**Macaca mulatta EGK_14450 (Desmoplakin)**

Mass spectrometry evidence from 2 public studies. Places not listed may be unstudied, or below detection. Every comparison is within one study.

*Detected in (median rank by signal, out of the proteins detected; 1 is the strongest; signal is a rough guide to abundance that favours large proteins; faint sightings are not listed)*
skin of back — #120 of 5300 (1 study)
aqueous humor — #65 of 170 (1 study)
fallopian tube — #950 of 6400 (1 study)
cecum — #990 of 6500 (1 study)
stomach — #1000 of 6600 (1 study)
ileocecum — #990 of 5300 (1 study)
hypothalamus — #1300 of 6100 (1 study)
liver — #2100 of 4900 (1 study)
ovary — #2100 of 4400 (1 study)
lung — #2900 of 6200 (1 study)
spleen — #3300 of 6400 (1 study)
hippocampus — #3400 of 5800 (1 study)
superior temporal gyrus — #3500 of 6000 (1 study)
kidney — #3800 of 5900 (1 study)
frontal pole — #4100 of 6000 (1 study)